**CALM1 (Calmodulin-1) in Homo sapiens (entries 1 to 167 of 335)**

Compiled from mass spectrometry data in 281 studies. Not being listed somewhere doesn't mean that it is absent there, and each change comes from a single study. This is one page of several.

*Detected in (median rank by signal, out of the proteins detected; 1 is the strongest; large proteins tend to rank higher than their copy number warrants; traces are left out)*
• HUVEC-CS cells; #34 of 5900 (1 study)
• NBL-S cells; #34 of 3900 (1 study)
• CD4+CCR6+ T cells; #39 of 5000 (1 study)
• bile duct; #30 of 2800 (2 studies, 16 to 43)
• middle temporal gyrus; #34 of 3200 (1 study)
• sensorimotor cortex; #38 of 3200 (1 study)
• temporal cortex; #50 of 5300 (1 study)
• SupT1 cells; #35 of 2300 (1 study)
• SET-2 cells; #60 of 5900 (1 study)
• Ramos cells; #59 of 4300 (2 studies, 47 to 71)
• NT2-D1 cells; #64 of 4800 (1 study)
• SEM cells; #85 of 8100 (1 study)
• lung microvascular endothelial cells; #64 of 4600 (1 study)
• tumor interstitial fluid; #45 of 2200 (1 study)
• HPAC cells; #47 of 2400 (1 study)
• CFPAC-1 cells; #46 of 2300 (1 study)
• SUIT-2 cells; #51 of 2500 (1 study)
• WPMY-1 cells; #60 of 3100 (1 study)
• KMS-34 cells; #79 of 4700 (1 study)
• Capan-2 cells; #72 of 3700 (2 studies, 41 to 100)
• pancreatic ductal adenocarcinoma xenograft (Homo sapiens with Mus musculus); #63 of 2800 (1 study)
• AsPC-1 cells; #60 of 2500 (1 study)
• HPAF-II cells; #63 of 2700 (3 studies, 53 to 95)
• cerebellar cortex; #48 of 1500 (1 study)
• Huh7 cells (Homo sapiens with MERS coronavirus); #100 of 6900 (1 study)
• KG-1a cells; #98 of 6000 (1 study)
• ovarian tumor; #110 of 7300 (1 study)
• PL45 cells; #64 of 2500 (1 study)
• HFFF-TERT fibroblasts (Homo sapiens with human cytomegalovirus); #99 of 5800 (1 study)
• iPSC-derived podocytes; #77 of 3400 (1 study)
• UT-7 cells; #100 of 5900 (1 study)
• NB4 cells; #110 of 6000 (1 study)
• NLF cells; #83 of 3600 (1 study)
• SKOV3-IP1 cells; #110 of 6300 (1 study)
• kidney organoids; #84 of 3500 (1 study)
• motor cortex; #79 of 3000 (1 study)
• HPDE cells; #73 of 2500 (1 study)
• glomeruli; #83 of 3300 (2 studies, 64 to 100)
• urinary bladder; #100 of 4600 (1 study)
• honeycomb cyst airway; #91 of 3500 (1 study)
• PC-3 cells; #84 of 2800 (3 studies, 62 to 920)
• SeAx cells; #95 of 3500 (1 study)
• SK-N-SH cells (Homo sapiens with Japanese encephalitis virus); #92 of 3200 (1 study)
• oral squamous cell carcinoma; #110 of 4600 (1 study)
• OVCAR-8 cells; #130 of 6000 (1 study)
• RPMI 8226 cells; #110 of 4900 (1 study)
• PL-21 cells; #120 of 5700 (1 study)
• OCI-AML2 cells; #130 of 6100 (1 study)
• CD34+ bone marrow cells; #110 of 4100 (1 study)
• fibroblastic foci; #88 of 2700 (1 study)
• Caki-2 cells; #52 of 910 (1 study)
• differentiated neurons; #98 of 3200 (1 study)
• iPSC-derived myoblasts; #130 of 5700 (1 study)
• SK-N-SH cells (Homo sapiens with West Nile virus); #99 of 3200 (1 study)
• bone marrow leukemic blasts; #82 of 2200 (1 study)
• OCI-AML5 cells; #140 of 5900 (1 study)
• blood platelets; #90 of 2600 (2 studies, 51 to 130)
• lymph node; #80 of 2000 (1 study)
• KG-1 cells; #140 of 6000 (1 study)
• colon cancer cells; #140 of 6100 (1 study)
• thyroid; #81 of 1900 (1 study)
• HPNE cells; #130 of 4900 (1 study)
• small airway; #97 of 2600 (1 study)
• SK-N-SH cells; #110 of 3300 (1 study)
• peripheral blood leukocytes; #120 of 4100 (1 study)
• HEL92.1.7 cells; #140 of 5800 (1 study)
• Hs 766T cells; #99 of 2700 (1 study)
• myoblasts; #110 of 3400 (1 study)
• MM.1S cells; #140 of 5400 (3 studies, 61 to 550)
• kidney; #120 of 3900 (3 studies, 41 to 250)
• SIG-M5 cells; #150 of 5800 (1 study)
• induced regulatory T cells; #120 of 3500 (1 study)
• cultured cancer cells; #180 of 8300 (1 study)
• C1R cells; #95 of 2200 (1 study)
• myoblasts (Homo sapiens with Zika virus); #120 of 3300 (1 study)
• iPSC-derived retinal pigment epithelium; #180 of 7600 (1 study)
• tooth dentine; #22 of 120 (1 study)
• Mono-Mac-6 cells; #160 of 6000 (1 study)
• gingiva; #77 of 1400 (1 study)
• AML blasts; #150 of 5000 (1 study)
• MM6 cells; #160 of 5900 (1 study)
• 451Lu cells; #140 of 4000 (1 study)
• semen; #94 of 1800 (1 study)
• buccal epithelial cells; #47 of 440 (1 study)
• tear fluid; #120 of 3000 (3 studies, 93 to 940)
• hepatic stellate cells; #180 of 6400 (1 study)
• nasal mucosa; #150 of 4000 (1 study)
• HUVEC; #160 of 4300 (3 studies, 59 to 200)
• EBC-1 cells; #200 of 7100 (1 study)
• EOL-1 cells; #180 of 5900 (1 study)
• H9 embryonic stem cells; #160 of 4600 (1 study)
• activated CD4+ T cells; #140 of 3400 (1 study)
• SKM-1 cells; #190 of 6000 (1 study)
• liver sinusoidal endothelial cells; #210 of 6800 (1 study)
• ME-1 cells; #190 of 5800 (1 study)
• MOLT-4 cells; #180 of 5000 (1 study)
• monocyte-derived macrophages; #180 of 5100 (4 studies, 29 to 680)
• Huh7 cells (Homo sapiens with SARS coronavirus); #220 of 6500 (1 study)
• SD-1 cells; #200 of 5700 (1 study)
• prostate tumor xenograft; #100 of 1500 (1 study)
• bronchoalveolar lavage fluid; #100 of 1400 (2 studies, 88 to 120)
• epithelium overlying fibroblastic foci; #140 of 2500 (1 study)
• OCI-AML3 cells; #210 of 6000 (1 study)
• H1299 cells; #220 of 5700 (2 studies, 64 to 370)
• ascending colon; #140 of 2300 (1 study)
• glomerulus; #89 of 930 (3 studies, 73 to 140)
• skeletal muscle fibers; #140 of 2100 (4 studies, 49 to 440)
• head and neck squamous cell carcinoma tumor; #280 of 9200 (1 study)
• PLB-985 cells; #240 of 5900 (1 study)
• CHME3 cells; #200 of 3800 (1 study)
• RS4;11 cells; #240 of 5800 (1 study)
• ocular surface; #130 of 1600 (1 study)
• SW620 cells; #230 of 4900 (2 studies, 190 to 260)
• platelets; #190 of 3100 (3 studies, 84 to 500)
• iPSC-derived cardiac cells; #280 of 6800 (1 study)
• craniopharyngioma; #220 of 3600 (1 study)
• epiretinal membrane; #130 of 1200 (1 study)
• tumor pericytes; #280 of 5600 (1 study)
• MEL202 R625G-DEG cells; #340 of 7900 (1 study)
• neural retina; #110 of 810 (1 study)
• macrophages; #240 of 3900 (1 study)
• Panc-1 cells; #280 of 5300 (3 studies, 43 to 1500)
• alveoli; #150 of 1400 (1 study)
• coronary artery; #120 of 880 (1 study)
• right atrium; #290 of 5200 (1 study)
• retina; #270 of 4100 (2 studies, 120 to 420)
• MSTO-211H spheroids; #83 of 360 (1 study)
• inner limiting membrane; #120 of 670 (1 study)
• ML-2 cells; #340 of 5800 (1 study)
• HCCLM3 cells; #350 of 5800 (1 study)
• carotid atherosclerotic plaque; #200 of 1600 (1 study)
• A431/CCKBR cells; #300 of 3500 (1 study)
• pancreatic neuroendocrine neoplasm; #420 of 7000 (1 study)
• Kasumi-1 cells; #400 of 5900 (1 study)
• neuroepithelial stem cells; #300 of 3200 (1 study)
• DAOY cells; #410 of 5900 (2 studies, 390 to 430)
• SQ20B cells; #310 of 3200 (1 study)
• mammary gland; #180 of 950 (1 study)
• urothelial tumor cells; #350 of 3700 (1 study)
• Burkitt lymphoma tumor; #400 of 4900 (1 study)
• CD34+ hematopoietic stem/progenitor cells; #480 of 7000 (1 study)
• bronchoalveolar lavage fluid (Homo sapiens with Severe acute respiratory syndrome coronavirus 2); #160 of 720 (1 study)
• vitreous humor; #140 of 600 (2 studies, 58 to 230)
• gingival crevicular fluid; #180 of 880 (1 study)
• sputum; #170 of 740 (2 studies, 130 to 210)
• glioblastoma stem cells; #310 of 2500 (1 study)
• bone marrow plasma cells; #400 of 3900 (1 study)
• NCM460 cells; #230 of 1300 (1 study)
• Tig120 fibroblasts; #380 of 3500 (1 study)
• bronchial epithelial cells; #400 of 3700 (1 study)
• JSQ-3 cells; #380 of 3300 (1 study)
• MCF7-TR cells; #250 of 1300 (1 study)
• urothelial tumoroids; #430 of 3800 (1 study)
• metastatic tumor; #320 of 2100 (1 study)
• BJ fibroblasts; #360 of 2500 (1 study)
• internal thoracic artery endothelial cells; #390 of 3000 (1 study)
• blood; #170 of 580 (1 study)
• stratum corneum; #85 of 120 (1 study)
• AMO-1 cells; #560 of 5300 (1 study)
• kidney cortex; #530 of 4600 (2 studies, 170 to 900)
• RERF-LC-KJ cells; #450 of 3300 (1 study)
• saliva; #230 of 820 (7 studies, 140 to 760)
• low-grade serous ovarian carcinoma cell lines; #600 of 5500 (1 study)
• A673 cells; #620 of 5900 (2 studies, 480 to 760)
• iPS cells; #490 of 3300 (4 studies, 330 to 560)
• palmar fascia; #110 of 160 (1 study)
• iPSC-derived cortical neurons; #590 of 4600 (1 study)